# pku70 ATP-dependent DNA helicase II subunit 1, Schizosaccharomyces pombe

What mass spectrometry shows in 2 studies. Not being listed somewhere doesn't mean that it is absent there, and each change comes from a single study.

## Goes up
- phosphate-free medium for 8 h vs before starvation — Schizosaccharomyces pombe whole-cell lysates — 1.3×
- phosphate-free medium for 12 h vs before starvation — Schizosaccharomyces pombe whole-cell lysates — 1.4×
- phosphate-free medium for 24 h vs before starvation — Schizosaccharomyces pombe whole-cell lysates — 1.8×

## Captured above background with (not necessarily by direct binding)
- GFP-CENP-A (Cnp1) pull-down vs untagged control — anti-GFP pull-downs of MNase-solubilized chromatin from fission yeast cells — quantified only in GFP-CENP-A bait (n=4)